**Heat shock protein/chaperonin (RHTO_04775) in Rhodotorula toruloides**

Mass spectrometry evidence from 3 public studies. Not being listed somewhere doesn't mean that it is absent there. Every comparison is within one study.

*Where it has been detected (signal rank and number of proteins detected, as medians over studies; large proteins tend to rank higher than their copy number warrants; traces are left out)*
- cultured cells	#270 of 2800 (3 studies, 76 to 450)

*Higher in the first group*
- 120 h stationary phase vs 48 h exponential phase [Rhodotorula toruloides cells grown on xylose in batch bioreactors]: 2.2-fold (n=3)
- 168 h late stationary phase vs 48 h exponential phase [Rhodotorula toruloides cells grown on xylose in batch bioreactors]: 2.5-fold (n=3)